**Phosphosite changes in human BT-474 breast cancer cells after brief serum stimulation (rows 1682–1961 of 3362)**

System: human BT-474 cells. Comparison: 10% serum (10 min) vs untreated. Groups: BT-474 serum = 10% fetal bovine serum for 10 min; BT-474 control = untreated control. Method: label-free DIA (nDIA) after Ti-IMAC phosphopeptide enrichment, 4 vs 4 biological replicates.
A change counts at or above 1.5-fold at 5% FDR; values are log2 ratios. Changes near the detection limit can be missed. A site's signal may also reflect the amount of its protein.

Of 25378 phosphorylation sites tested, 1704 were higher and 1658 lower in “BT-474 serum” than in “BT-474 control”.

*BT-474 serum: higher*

| Symbol | Site | Accession | Protein name | Log2 ratio |
| --- | --- | --- | --- | --- |
| TRERF1 | T743 | Q96PN7 | Transcriptional-regulating factor 1 | +1.6 |
| AUP1 | S288 | Q9Y679 | Lipid droplet-regulating VLDL assembly factor AUP1 | +1.6 |
| POM121 | S184 | Q96HA1 | Nuclear envelope pore membrane protein POM 121 | +1.6 |
| SEC16A | S775 | O15027 | Protein transport protein Sec16A | +1.6 |
| PPP1R13L | S187 | Q8WUF5 | RelA-associated inhibitor | +1.6 |
| OCLN | S321 | Q16625 | Occludin | +1.6 |
| ATF2 | T116 | P15336 | Cyclic AMP-dependent transcription factor ATF-2 | +1.6 |
| ZCCHC2 | S791 | Q9C0B9 | Zinc finger CCHC domain-containing protein 2 | +1.6 |
| HMGB1 | S121 | P09429 | High mobility group protein B1 | +1.6 |
| KNL1 | S60 | Q8NG31 | Outer kinetochore KNL1 complex subunit KNL1 | +1.6 |
| WIZ | S1146 | O95785 | Protein Wiz | +1.6 |
| CRYBG2 | S441 | Q8N1P7 | Beta/gamma crystallin domain-containing protein 2 | +1.6 |
| GATA3 | S115 | P23771 | Trans-acting T-cell-specific transcription factor GATA-3 | +1.6 |
| RHBDF1 | S61 | Q96CC6 | Inactive rhomboid protein 1 | +1.6 |
| TBC1D2B | S473 | Q9UPU7 | TBC1 domain family member 2B | +1.6 |
| ZNF687 | T137 | Q8N1G0 | Zinc finger protein 687 | +1.6 |
| ZNF687 | S140 | Q8N1G0 | Zinc finger protein 687 | +1.6 |
| LRP2 | S4569 | P98164 | Low-density lipoprotein receptor-related protein 2 | +1.6 |
| ETV3 | S159 | P41162 | ETS translocation variant 3 | +1.6 |
| CC2D1A | Y207 | Q6P1N0 | Coiled-coil and C2 domain-containing protein 1A | +1.6 |
| NCK1 | S85 | P16333 | SH2/SH3 adapter protein NCK1 | +1.6 |
| CTTNBP2NL | S563 | Q9P2B4 | CTTNBP2 N-terminal-like protein | +1.6 |
| GAS2L1 | S657 | Q99501 | GAS2-like protein 1 | +1.6 |
| NUP50 | S221 | Q9UKX7 | Nuclear pore complex protein Nup50 | +1.6 |
| RAPH1 | S856 | Q70E73 | Ras-associated and pleckstrin homology domains-containing protein 1 | +1.6 |
| INKA2 | S66 | Q9NTI7 | PAK4-inhibitor INKA2 | +1.5 |
| TDRD7 | S319 | Q8NHU6 | Tudor domain-containing protein 7 | +1.5 |
| ZMYND8 | S425 | Q9ULU4 | MYND-type zinc finger-containing chromatin reader ZMYND8 | +1.5 |
| CRYBG1 | S1326 | Q9Y4K1 | Beta/gamma crystallin domain-containing protein 1 | +1.5 |
| VPS54 | S8 | Q9P1Q0 | Vacuolar protein sorting-associated protein 54 | +1.5 |
| CDCA5 | T111 | Q96FF9 | Sororin | +1.5 |
| TBC1D16 | S147 | Q8TBP0 | TBC1 domain family member 16 | +1.5 |
| ZFYVE16 | S946 | Q7Z3T8 | Zinc finger FYVE domain-containing protein 16 | +1.5 |
| NCOA6 | S1481 | Q14686 | Nuclear receptor coactivator 6 | +1.5 |
| ARFGAP3 | S143 | Q9NP61 | ADP-ribosylation factor GTPase-activating protein 3 | +1.5 |
| TOR1AIP2 | S118 | Q8NFQ8 | Torsin-1A-interacting protein 2 | +1.5 |
| RAB3IP | S266 | Q96QF0 | Rab-3A-interacting protein | +1.5 |
| SPAG7 | S219 | O75391 | Sperm-associated antigen 7 | +1.5 |
| TRERF1 | T746 | Q96PN7 | Transcriptional-regulating factor 1 | +1.5 |
| SAMD4B | S592 | Q5PRF9 | Protein Smaug homolog 2 | +1.5 |
| SH3D19 | S275 | Q5HYK7 | SH3 domain-containing protein 19 | +1.5 |
| FAM110B | S16 | Q8TC76 | Protein FAM110B | +1.5 |
| DEDD | S9 | O75618 | Death effector domain-containing protein | +1.5 |
| FARP2 | S387 | O94887 | FERM, ARHGEF and pleckstrin domain-containing protein 2 | +1.5 |
| HPS4 | S272 | Q9NQG7 | BLOC-3 complex member HPS4 | +1.5 |
| TACC3 | T590 | Q9Y6A5 | Transforming acidic coiled-coil-containing protein 3 | +1.5 |
| GIGYF2 | S242 | Q6Y7W6 | GRB10-interacting GYF protein 2 | +1.5 |
| LIN9 | S309 | Q5TKA1 | Protein lin-9 homolog | +1.5 |
| CASP8AP2 | S1278 | Q9UKL3 | CASP8-associated protein 2 | +1.5 |
| SORBS3 | S606 | O60504 | Vinexin | +1.5 |
| BCL9L | T957 | Q86UU0 | B-cell CLL/lymphoma 9-like protein | +1.5 |
| BOD1L1 | S635 | Q8NFC6 | Biorientation of chromosomes in cell division protein 1-like 1 | +1.5 |
| RNF130 | T372 | Q86XS8 | E3 ubiquitin-protein ligase RNF130 | +1.5 |
| DENND4C | S1225 | Q5VZ89 | DENN domain-containing protein 4C | +1.5 |
| HUWE1 | T3924 | Q7Z6Z7 | E3 ubiquitin-protein ligase HUWE1 | +1.5 |
| STX10 | T110 | O60499 | Syntaxin-10 | +1.5 |
| DDX10 | S831 | Q13206 | Probable ATP-dependent RNA helicase DDX10 | +1.5 |
| HDAC5 | S661 | Q9UQL6 | Histone deacetylase 5 | +1.5 |
| MAST4 | S257 | O15021 | Microtubule-associated serine/threonine-protein kinase 4 | +1.5 |
| RAF1 | S233 | P04049 | RAF proto-oncogene serine/threonine-protein kinase | +1.5 |
| SHTN1 | T487 | A0MZ66 | Shootin-1 | +1.5 |
| PUF60 | T314 | Q9UHX1 | Poly(U)-binding-splicing factor PUF60 | +1.5 |
| PROSER2 | S212 | Q86WR7 | Proline and serine-rich protein 2 | +1.5 |
| RGL3 | S591 | Q3MIN7 | Ral guanine nucleotide dissociation stimulator-like 3 | +1.5 |
| NCOR2 | S943 | Q9Y618 | Nuclear receptor corepressor 2 | +1.5 |
| TACC2 | S2359 | O95359 | Transforming acidic coiled-coil-containing protein 2 | +1.5 |
| CEP131 | S114 | Q9UPN4 | Centrosomal protein of 131 kDa | +1.5 |
| MED26 | S470 | O95402 | Mediator of RNA polymerase II transcription subunit 26 | +1.5 |
| TJAP1 | S359 | Q5JTD0 | Tight junction-associated protein 1 | +1.5 |
| POM121C | S692 | A8CG34 | Nuclear envelope pore membrane protein POM 121C | +1.5 |
| HDDC2 | S200 | Q7Z4H3 | 5'-deoxynucleotidase HDDC2 | +1.5 |
| WDR33 | S1219 | Q9C0J8 | pre-mRNA 3' end processing protein WDR33 | +1.5 |
| ZHX1 | S202 | Q9UKY1 | Zinc fingers and homeoboxes protein 1 | +1.5 |
| ADAR | T601 | P55265 | Double-stranded RNA-specific adenosine deaminase | +1.5 |
| ARHGAP12 | S451 | Q8IWW6 | Rho GTPase-activating protein 12 | +1.5 |
| SHROOM3 | S1421 | Q8TF72 | Protein Shroom3 | +1.5 |
| PACS1 | S320 | Q6VY07 | Phosphofurin acidic cluster sorting protein 1 | +1.5 |
| SH3BP1 | S695 | Q9Y3L3 | SH3 domain-binding protein 1 | +1.5 |
| SNTA1 | S193 | Q13424 | Alpha-1-syntrophin | +1.5 |
| TAB1 | S378 | Q15750 | TGF-beta-activated kinase 1 and MAP3K7-binding protein 1 | +1.5 |
| MED24 | S862 | O75448 | Mediator of RNA polymerase II transcription subunit 24 | +1.5 |
| NR2C2 | S219 | P49116 | Nuclear receptor subfamily 2 group C member 2 | +1.5 |
| DEAF1 | T171 | O75398 | Deformed epidermal autoregulatory factor 1 homolog | +1.5 |
| AASDH | S649 | Q4L235 | Beta-alanine-activating enzyme | +1.5 |
| CLSPN | S950 | Q9HAW4 | Claspin | +1.5 |
| CDC42EP2 | T137 | O14613 | Cdc42 effector protein 2 | +1.4 |
| ITPKB | S43 | P27987 | Inositol-trisphosphate 3-kinase B | +1.4 |
| TET3 | T792 | O43151 | Methylcytosine dioxygenase TET3 | +1.4 |
| ADAM17 | T735 | P78536 | Disintegrin and metalloproteinase domain-containing protein 17 | +1.4 |
| TNS3 | S811 | Q68CZ2 | Tensin-3 | +1.4 |
| USP36 | S713 | Q9P275 | Ubiquitin carboxyl-terminal hydrolase 36 | +1.4 |
| FRS2 | T499 | Q8WU20 | Fibroblast growth factor receptor substrate 2 | +1.4 |
| NDEL1 | S215 | Q9GZM8 | Nuclear distribution protein nudE-like 1 | +1.4 |
| GBF1 | S1785 | Q92538 | Golgi-specific brefeldin A-resistance guanine nucleotide exchange factor 1 | +1.4 |
| PGR | S202 | P06401 | Progesterone receptor | +1.4 |
| WIZ | S1127 | O95785 | Protein Wiz | +1.4 |
| PHACTR4 | S339 | Q8IZ21 | Phosphatase and actin regulator 4 | +1.4 |
| WDHD1 | S374 | O75717 | WD repeat and HMG-box DNA-binding protein 1 | +1.4 |
| EPHA1 | Y781 | P21709 | Ephrin type-A receptor 1 | +1.4 |
| EIF2AK3 | S688 | Q9NZJ5 | Eukaryotic translation initiation factor 2-alpha kinase 3 | +1.4 |
| DAB2IP | S728 | Q5VWQ8 | Disabled homolog 2-interacting protein | +1.4 |
| SOS1 | S1178 | Q07889 | Son of sevenless homolog 1 | +1.4 |
| TPX2 | S257 | Q9ULW0 | Targeting protein for Xklp2 | +1.4 |
| ELK1 | S422 | P19419 | ETS domain-containing protein Elk-1 | +1.4 |
| PHIP | S1315 | Q8WWQ0 | PH-interacting protein | +1.4 |
| AHNAK | T4766 | Q09666 | Neuroblast differentiation-associated protein AHNAK | +1.4 |
| PHLDB2 | S212 | Q86SQ0 | Pleckstrin homology-like domain family B member 2 | +1.4 |
| CTDSPL2 | S28 | Q05D32 | CTD small phosphatase-like protein 2 | +1.4 |
| PCM1 | S93 | Q15154 | Pericentriolar material 1 protein | +1.4 |
| NUMA1 | S2047 | Q14980 | Nuclear mitotic apparatus protein 1 | +1.4 |
| DBNDD1 | S119 | Q9H9R9 | Dysbindin domain-containing protein 1 | +1.4 |
| NUP214 | T533 | P35658 | Nuclear pore complex protein Nup214 | +1.4 |
| RANBP2 | T1703 | P49792 | E3 SUMO-protein ligase RanBP2 | +1.4 |
| NCBP1 | S22 | Q09161 | Nuclear cap-binding protein subunit 1 | +1.4 |
| SEC16A | S296 | O15027 | Protein transport protein Sec16A | +1.4 |
| CRYBG3 | S931 | Q68DQ2 | Very large A-kinase anchor protein | +1.4 |
| POLE | S1297 | Q07864 | DNA polymerase epsilon catalytic subunit A | +1.4 |
| FBXL19 | S299 | Q6PCT2 | F-box/LRR-repeat protein 19 | +1.4 |
| CIAPIN1 | T136 | Q6FI81 | Anamorsin | +1.4 |
| NCOA6 | S2018 | Q14686 | Nuclear receptor coactivator 6 | +1.4 |
| PPP1R13L | S120 | Q8WUF5 | RelA-associated inhibitor | +1.4 |
| BOD1L1 | S1077 | Q8NFC6 | Biorientation of chromosomes in cell division protein 1-like 1 | +1.4 |
| ARHGEF35 | S450 | A5YM69 | Rho guanine nucleotide exchange factor 35 | +1.4 |
| TECPR2 | T726 | O15040 | Tectonin beta-propeller repeat-containing protein 2 | +1.4 |
| EEIG1 | S311 | Q5T9C2 | Early estrogen-induced gene 1 protein | +1.4 |
| PDCD4 | S313 | Q53EL6 | Programmed cell death protein 4 | +1.4 |
| ANLN | S485 | Q9NQW6 | Anillin | +1.4 |
| ZHX2 | S586 | Q9Y6X8 | Zinc fingers and homeoboxes protein 2 | +1.4 |
| TERF2IP | S43 | Q9NYB0 | Telomeric repeat-binding factor 2-interacting protein 1 | +1.4 |
| CAMK2B | S522 | Q13554 | Calcium/calmodulin-dependent protein kinase type II subunit beta | +1.4 |
| FLNB | T2498 | O75369 | Filamin-B | +1.4 |
| KIAA0930 | S279 | Q6ICG6 | Uncharacterized protein KIAA0930 | +1.4 |
| MINDY1 | S103 | Q8N5J2 | Ubiquitin carboxyl-terminal hydrolase MINDY-1 | +1.4 |
| FHOD1 | S498 | Q9Y613 | FH1/FH2 domain-containing protein 1 | +1.4 |
| NADK2 | S367 | Q4G0N4 | NAD kinase 2, mitochondrial | +1.4 |
| BCAS1 | S399 | O75363 | Breast carcinoma-amplified sequence 1 | +1.4 |
| CDC25C | T48 | P30307 | M-phase inducer phosphatase 3 | +1.4 |
| PPP1R13L | T123 | Q8WUF5 | RelA-associated inhibitor | +1.4 |
| USP8 | S452 | P40818 | Ubiquitin carboxyl-terminal hydrolase 8 | +1.4 |
| RPS6KB1 | Y474 | P23443 | Ribosomal protein S6 kinase beta-1 | +1.4 |
| SHANK2 | S499 | Q9UPX8 | SH3 and multiple ankyrin repeat domains protein 2 | +1.4 |

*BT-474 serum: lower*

| Symbol | Site | Accession | Name | Log2 ratio |
| --- | --- | --- | --- | --- |
| BCL11B | S398 | Q9C0K0 | B-cell lymphoma/leukemia 11B | -1.6 |
| RB1CC1 | S986 | Q8TDY2 | RB1-inducible coiled-coil protein 1 | -1.6 |
| PARP1 | S179 | P09874 | Poly [ADP-ribose] polymerase 1 | -1.6 |
| UTP14C | S669 | Q5TAP6 | U3 small nucleolar RNA-associated protein 14 homolog C | -1.6 |
| RGL3 | S569 | Q3MIN7 | Ral guanine nucleotide dissociation stimulator-like 3 | -1.6 |
| WWC1 | S144 | Q8IX03 | Protein KIBRA | -1.6 |
| SNX14 | S487 | Q9Y5W7 | Sorting nexin-14 | -1.6 |
| EIF5B | S438 | O60841 | Eukaryotic translation initiation factor 5B | -1.6 |
| HSPA4L | S384 | O95757 | Heat shock 70 kDa protein 4L | -1.6 |
| PRAG1 | S740 | Q86YV5 | Inactive tyrosine-protein kinase PRAG1 | -1.6 |
| PLEKHG3 | S1000 | A1L390 | Pleckstrin homology domain-containing family G member 3 | -1.6 |
| HIVEP3 | S993 | Q5T1R4 | Transcription factor HIVEP3 | -1.6 |
| PKP2 | Y221 | Q99959 | Plakophilin-2 | -1.6 |
| WDR62 | S1228 | O43379 | WD repeat-containing protein 62 | -1.6 |
| INPP5E | S168 | Q9NRR6 | Phosphatidylinositol polyphosphate 5-phosphatase type IV | -1.6 |
| BRD9 | S566 | Q9H8M2 | Bromodomain-containing protein 9 | -1.6 |
| BLTP1 | S679 | Q2LD37 | Bridge-like lipid transfer protein family member 1 | -1.6 |
| CCSER1 | S28 | Q9C0I3 | Serine-rich coiled-coil domain-containing protein 1 | -1.6 |
| TLE3 | S519 | Q04726 | Transducin-like enhancer protein 3 | -1.6 |
| SRCIN1 | S907 | Q9C0H9 | SRC kinase signaling inhibitor 1 | -1.6 |
| PDLIM5 | T208 | Q96HC4 | PDZ and LIM domain protein 5 | -1.6 |
| IRS1 | S1223 | P35568 | Insulin receptor substrate 1 | -1.6 |
| FZD3 | T542 | Q9NPG1 | Frizzled-3 | -1.6 |
| KIAA1671 | S774 | Q9BY89 | Uncharacterized protein KIAA1671 | -1.6 |
| WASHC2C | S1053 | Q9Y4E1 | WASH complex subunit 2C | -1.6 |
| CASP7 | S34 | P55210 | Caspase-7 | -1.6 |
| CRACDL | S937 | Q6NV74 | CRACD-like protein | -1.6 |
| HJURP | S185 | Q8NCD3 | Holliday junction recognition protein | -1.5 |
| ZNRF2 | S89 | Q8NHG8 | E3 ubiquitin-protein ligase ZNRF2 | -1.5 |
| AHNAK | S3416 | Q09666 | Neuroblast differentiation-associated protein AHNAK | -1.5 |
| DCAF11 | S147 | Q8TEB1 | DDB1- and CUL4-associated factor 11 | -1.5 |
| STK10 | S13 | O94804 | Serine/threonine-protein kinase 10 | -1.5 |
| APC | S2125 | P25054 | Adenomatous polyposis coli protein | -1.5 |
| HNRNPM | S618 | P52272 | Heterogeneous nuclear ribonucleoprotein M | -1.5 |
| BDP1 | S2471 | A6H8Y1 | Transcription factor TFIIIB component B'' homolog | -1.5 |
| VGLL4 | Y121 | Q14135 | Transcription cofactor vestigial-like protein 4 | -1.5 |
| C2CD5 | T339 | Q86YS7 | C2 domain-containing protein 5 | -1.5 |
| SLC4A7 | S55 | Q9Y6M7 | Sodium bicarbonate cotransporter 3 | -1.5 |
| FAM83G | S127 | A6ND36 | Protein FAM83G | -1.5 |
| SEPTIN9 | S22 | Q9UHD8 | Septin-9 | -1.5 |
| SPIRE1 | S735 | Q08AE8 | Protein spire homolog 1 | -1.5 |
| PRKAG2 | S162 | Q9UGJ0 | 5'-AMP-activated protein kinase subunit gamma-2 | -1.5 |
| CUL4B | S95 | Q13620 | Cullin-4B | -1.5 |
| GIPC1 | S222 | O14908 | PDZ domain-containing protein GIPC1 | -1.5 |
| DTL | S490 | Q9NZJ0 | Denticleless protein homolog | -1.5 |
| IQGAP3 | T1426 | Q86VI3 | Ras GTPase-activating-like protein IQGAP3 | -1.5 |
| TOB2 | S239 | Q14106 | Protein Tob2 | -1.5 |
| CHD8 | S562 | Q9HCK8 | Chromodomain-helicase-DNA-binding protein 8 | -1.5 |
| PLEKHA7 | S867 | Q6IQ23 | Pleckstrin homology domain-containing family A member 7 | -1.5 |
| BET1 | S50 | O15155 | BET1 homolog | -1.5 |
| LIMCH1 | S201 | Q9UPQ0 | LIM and calponin homology domains-containing protein 1 | -1.5 |
| PSD4 | S1020 | Q8NDX1 | PH and SEC7 domain-containing protein 4 | -1.5 |
| AKAP10 | S96 | O43572 | A-kinase anchor protein 10, mitochondrial | -1.5 |
| CRTC1 | S48 | Q6UUV9 | CREB-regulated transcription coactivator 1 | -1.5 |
| TNS1 | S1504 | Q9HBL0 | Tensin-1 | -1.5 |
| SP2 | S371 | Q02086 | Transcription factor Sp2 | -1.5 |
| AFF4 | S679 | Q9UHB7 | AF4/FMR2 family member 4 | -1.5 |
| PRRC2B | T1452 | Q5JSZ5 | Protein PRRC2B | -1.5 |
| KIF2C | S187 | Q99661 | Kinesin-like protein KIF2C | -1.5 |
| PPP1R16A | S433 | Q96I34 | Protein phosphatase 1 regulatory subunit 16A | -1.5 |
| SH3BP1 | S17 | Q9Y3L3 | SH3 domain-binding protein 1 | -1.5 |
| EDC4 | S6 | Q6P2E9 | Enhancer of mRNA-decapping protein 4 | -1.5 |
| RPAP3 | S513 | Q9H6T3 | RNA polymerase II-associated protein 3 | -1.5 |
| CAMK2B | S280 | Q13554 | Calcium/calmodulin-dependent protein kinase type II subunit beta | -1.5 |
| DVL1 | S51 | O14640 | Segment polarity protein dishevelled homolog DVL-1 | -1.5 |
| PRAG1 | S231 | Q86YV5 | Inactive tyrosine-protein kinase PRAG1 | -1.5 |
| ANAPC1 | S731 | Q9H1A4 | Anaphase-promoting complex subunit 1 | -1.5 |
| KDM2A | S731 | Q9Y2K7 | Lysine-specific demethylase 2A | -1.5 |
| RPS27L | S78 | Q71UM5 | Ribosomal protein eS27-like | -1.5 |
| ZC3HC1 | S359 | Q86WB0 | Zinc finger C3HC-type protein 1 | -1.5 |
| FGD6 | S410 | Q6ZV73 | FYVE, RhoGEF and PH domain-containing protein 6 | -1.5 |
| RBM14 | S649 | Q96PK6 | RNA-binding protein 14 | -1.5 |
| SHROOM3 | S391 | Q8TF72 | Protein Shroom3 | -1.5 |
| SPECC1 | S131 | Q5M775 | Cytospin-B | -1.5 |
| TIAM1 | S1407 | Q13009 | Rho guanine nucleotide exchange factor TIAM1 | -1.5 |
| TBC1D9B | S1238 | Q66K14 | TBC1 domain family member 9B | -1.5 |
| DHRS2 | S231 | Q13268 | Dehydrogenase/reductase SDR family member 2, mitochondrial | -1.5 |
| KIF26A | S1726 | Q9ULI4 | Kinesin-like protein KIF26A | -1.5 |
| ZNF512B | T677 | Q96KM6 | Zinc finger protein 512B | -1.5 |
| TDRD3 | S432 | Q9H7E2 | Tudor domain-containing protein 3 | -1.5 |
| LIMA1 | S617 | Q9UHB6 | LIM domain and actin-binding protein 1 | -1.5 |
| USP47 | S868 | Q96K76 | Ubiquitin carboxyl-terminal hydrolase 47 | -1.4 |
| MYO18A | S132 | Q92614 | Unconventional myosin-XVIIIa | -1.4 |
| HELZ | S1247 | P42694 | Probable helicase with zinc finger domain | -1.4 |
| CD2AP | S249 | Q9Y5K6 | CD2-associated protein | -1.4 |
| UBAP2L | S634 | Q14157 | Ubiquitin-associated protein 2-like | -1.4 |
| CTTN | T323 | Q14247 | Src substrate cortactin | -1.4 |
| NRK | S498 | Q7Z2Y5 | Nik-related protein kinase | -1.4 |
| SH3D19 | S150 | Q5HYK7 | SH3 domain-containing protein 19 | -1.4 |
| C15orf39 | S354 | Q6ZRI6 | Uncharacterized protein C15orf39 | -1.4 |
| TSC2 | S1799 | P49815 | Tuberin | -1.4 |
| PLEKHG3 | S640 | A1L390 | Pleckstrin homology domain-containing family G member 3 | -1.4 |
| BCL9 | S878 | O00512 | B-cell CLL/lymphoma 9 protein | -1.4 |
| NAP1L1 | T39 | P55209 | Nucleosome assembly protein 1-like 1 | -1.4 |
| AHNAK | S5530 | Q09666 | Neuroblast differentiation-associated protein AHNAK | -1.4 |
| ATP11C | S1126 | Q8NB49 | Phospholipid-transporting ATPase IG | -1.4 |
| MARCKS | S163 | P29966 | Myristoylated alanine-rich C-kinase substrate | -1.4 |
| NADK | S64 | O95544 | NAD kinase | -1.4 |
| CDK14 | S78 | O94921 | Cyclin-dependent kinase 14 | -1.4 |
| PDAP1 | T18 | Q13442 | 28 kDa heat- and acid-stable phosphoprotein | -1.4 |
| ATP2B4 | S13 | P23634 | Plasma membrane calcium-transporting ATPase 4 | -1.4 |
| MARCKS | S167 | P29966 | Myristoylated alanine-rich C-kinase substrate | -1.4 |
| CCAR2 | S627 | Q8N163 | Cell cycle and apoptosis regulator protein 2 | -1.4 |
| CRACDL | S910 | Q6NV74 | CRACD-like protein | -1.4 |
| ARFGAP3 | S428 | Q9NP61 | ADP-ribosylation factor GTPase-activating protein 3 | -1.4 |
| SH3BP2 | S427 | P78314 | SH3 domain-binding protein 2 | -1.4 |
| STX6 | S2 | O43752 | Syntaxin-6 | -1.4 |
| CLINT1 | T284 | Q14677 | Clathrin interactor 1 | -1.4 |
| MAGIX | S268 | Q9H6Y5 | PDZ domain-containing protein MAGIX | -1.4 |
| CDCA3 | S94 | Q99618 | Cell division cycle-associated protein 3 | -1.4 |
| AGAP1 | T303 | Q9UPQ3 | Arf-GAP with GTPase, ANK repeat and PH domain-containing protein 1 | -1.4 |
| AHNAK | S1580 | Q09666 | Neuroblast differentiation-associated protein AHNAK | -1.4 |
| ERBB2 | Y1127 | P04626 | Receptor tyrosine-protein kinase erbB-2 | -1.4 |
| HIVEP1 | S1368 | P15822 | Zinc finger protein 40 | -1.4 |
| ZHX1 | T568 | Q9UKY1 | Zinc fingers and homeoboxes protein 1 | -1.4 |
| RBM10 | S845 | P98175 | RNA-binding protein 10 | -1.4 |
| NRK | Y984 | Q7Z2Y5 | Nik-related protein kinase | -1.4 |
| AMOT | S842 | Q4VCS5 | Angiomotin | -1.4 |
| AHNAK | S1123 | Q09666 | Neuroblast differentiation-associated protein AHNAK | -1.4 |
| AGAP3 | S498 | Q96P47 | Arf-GAP with GTPase, ANK repeat and PH domain-containing protein 3 | -1.4 |
| COBL | S566 | O75128 | Protein cordon-bleu | -1.4 |
| SRCIN1 | S496 | Q9C0H9 | SRC kinase signaling inhibitor 1 | -1.4 |
| DDX3X | S82 | O00571 | ATP-dependent RNA helicase DDX3X | -1.4 |
| PRAG1 | S867 | Q86YV5 | Inactive tyrosine-protein kinase PRAG1 | -1.4 |
| ZNF408 | S336 | Q9H9D4 | Zinc finger protein 408 | -1.4 |
| PLEC | T4030 | Q15149 | Plectin | -1.4 |
| TNKS1BP1 | S494 | Q9C0C2 | 182 kDa tankyrase-1-binding protein | -1.4 |
| CAMLG | S40 | P49069 | Guided entry of tail-anchored proteins factor CAMLG | -1.4 |
| MBIP | S91 | Q9NS73 | MAP3K12-binding inhibitory protein 1 | -1.4 |
| MARCKS | S170 | P29966 | Myristoylated alanine-rich C-kinase substrate | -1.4 |
| MTOR | S1418 | P42345 | Serine/threonine-protein kinase mTOR | -1.4 |
| RBBP8 | S889 | Q99708 | DNA endonuclease RBBP8 | -1.4 |
| CDR2 | S344 | Q01850 | Cerebellar degeneration-related protein 2 | -1.4 |
| CEP170 | S667 | Q5SW79 | Centrosomal protein of 170 kDa | -1.4 |
| TNKS1BP1 | S942 | Q9C0C2 | 182 kDa tankyrase-1-binding protein | -1.4 |
| IBTK | S1004 | Q9P2D0 | Inhibitor of Bruton tyrosine kinase | -1.4 |
| OTUD7B | S100 | Q6GQQ9 | OTU domain-containing protein 7B | -1.4 |
| PDZD2 | S568 | O15018 | PDZ domain-containing protein 2 | -1.4 |
| RALGAPA1 | S721 | Q6GYQ0 | Ral GTPase-activating protein subunit alpha-1 | -1.4 |